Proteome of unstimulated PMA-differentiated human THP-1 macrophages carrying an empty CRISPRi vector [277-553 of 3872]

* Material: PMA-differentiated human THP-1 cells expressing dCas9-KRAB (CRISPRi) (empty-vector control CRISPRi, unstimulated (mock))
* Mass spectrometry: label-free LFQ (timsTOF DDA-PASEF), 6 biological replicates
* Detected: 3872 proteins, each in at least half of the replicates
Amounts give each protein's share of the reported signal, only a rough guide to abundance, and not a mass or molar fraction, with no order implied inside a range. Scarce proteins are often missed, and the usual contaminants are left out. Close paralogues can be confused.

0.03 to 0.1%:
* ACADM
* ACADVL
* ACAT1
* ACLY
* AHCY
* AHNAK
* ALCAM
* AMPD2
* ANXA11
* ANXA4
* APRT
* ARL8B
* ATP1A1
* ATP5F1C
* ATP5F1D
* ATP5ME
* ATP5MG
* ATP5PB
* ATP6V1B2
* B2M
* BANF1
* BCAP31
* BSG
* BZW2
* C1QBP
* CACYBP
* CAT
* CBX3
* CCAR2
* CCT5
* CCT7
* CD36
* CD44
* CD81
* CES1
* CHCHD2/CHCHD2P9
* CLPP
* CNPY2
* CNPY3
* COL6A1
* COLGALT1
* CORO1C
* COTL1
* COX4I1
* COX5A
* COX5B
* CS
* CTPS1
* CTSZ
* CYC1
* DAZAP1
* DDX17
* DDX21
* DDX3X
* DHX15
* DLD
* DNAJB11
* DPP7
* DPYSL2
* DYNLL1
* ECH1
* ECHS1
* EEF1D
* EFHD2
* EIF4E
* EIF4H
* EIF5A/EIF5AL1/EIF5A2
* ELAVL1
* ERP44
* ESYT1
* ETFA
* ETHE1
* EXOC3
* EZR
* FASN
* FAU
* FBL
* FERMT3
* FH
* FIG4
* FKBP1A
* G3BP1
* GAA
* GMFB
* GMFG
* GNAI2
* GNB2
* GNS
* GOT2
* GPI
* GPNMB
* GPX1
* GSTK1
* GSTO1
* H1-4
* H2AC21
* HADH
* HCLS1
* HDGF
* HINT1
* HLA-C
* HM13
* HNRNPA0
* HNRNPF
* HNRNPH3
* HNRNPR
* HSD17B10
* HSD17B12
* HSD17B4
* HSPA1B/HSPA1A
* HSPA4
* HSPH1
* ILF2
* ILF3
* IMMT
* IPO9
* IQGAP1
* ITGAX
* KHDRBS1
* KHSRP
* KPNB1
* LAMP1
* LAMP2
* LAP3
* LGALS3
* LMAN2
* LRPPRC
* MAN2B1
* MANF
* MAPK14
* METAP2
* MLEC
* MMP9
* MTCH2
* MTDH
* MTPN
* MYDGF
* MYH14
* MYL12B
* NARS1
* NME1
* PABPC4
* PACSIN2
* PCBP2
* PDHB
* PEBP1
* PHB1
* PHB2
* PHF21A
* PLAUR
* PLD3
* PLEK
* PLIN3
* PLOD3
* PPIP5K2
* PPP1CA
* PPP2R1A
* PRDX4
* PRKCSH
* PRKDC
* PRPF19
* PSMA2
* PSMA3
* PSMA4
* PSMA6
* PSMA7
* PSMB1
* PSMB4
* PSMC4
* PSMC6
* PSMD4
* PSME2
* PTGES3
* RAB11B/RAB11A
* RAB14
* RAB5C
* RALY
* RBM14
* RBM3
* RBPJ
* RHOA
* RHOG
* RNH1
* RPL10
* RPL12
* RPL13A
* RPL17
* RPL18A
* RPL19
* RPL24
* RPL26
* RPL28
* RPL3
* RPL31
* RPL34
* RPL35
* RPL35A
* RPL36
* RPL37A
* RPL38
* RPL7
* RPL7A
* RPL8
* RPS10/RPS10P5
* RPS12
* RPS13
* RPS14
* RPS15A
* RPS17
* RPS18
* RPS19
* RPS2
* RPS23
* RPS24
* RPS26/RPS26P11
* RPS27
* RPS28
* RPS4X
* RPS5
* RTN1
* RTN3
* SCARB2
* SCP2
* SEC22B
* SERBP1
* SET/SETSIP
* SF3B2
* SH3BGRL
* SHMT2
* SND1
* SNRPD1
* SNRPD2
* SNX2
* SOD1
* SRP14
* SRP9
* SRRM2
* SRSF1
* SRSF10
* SRSF2
* SRSF6
* SRSF7
* SSBP1
* SSR4
* ST13/ST13P5/ST13P4
* SYNE1
* TAOK3
* TBL2
* TCP1
* TMED10
* TMPO
* TMX1
* TOMM20
* TOP1
* TPD52L2
* TPT1
* TRRAP
* TTN
* TUBA1C
* TUBB8
* TWF2
* TXNDC12
* U2AF1/U2AF1L4
* U2AF2
* UBA1
* UBTF
* UQCRB
* UQCRC1
* UQCRC2
* UQCRH
* VAPA
* VASP
* VAT1
* VDAC3
* WDR36
* XRCC5
* XRCC6